Title: FAA_hydrolase domain-containing protein (FAHD1), Gallus gallus

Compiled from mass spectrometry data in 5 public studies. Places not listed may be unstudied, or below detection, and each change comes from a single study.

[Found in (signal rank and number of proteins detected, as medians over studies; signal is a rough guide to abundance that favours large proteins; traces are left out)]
* liver | rank 550 of 5300 (1 study)
* brain | rank 2500 of 6300 (1 study)
* chondrogenic micromass culture | rank 2900 of 5900 (1 study)
* DT40 cells | rank 3000 of 5100 (2 studies, 2100 to 4000)

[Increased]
* day 15 vs day 1 of chondrogenic culture [chondrogenic micromass cultures from chicken embryonic limb bud chondroprogenitor cells]: 2.8-fold (n=3)
* day 6 vs day 1 of chondrogenic culture [chondrogenic micromass cultures from chicken embryonic limb bud chondroprogenitor cells]: 2.2-fold (n=3)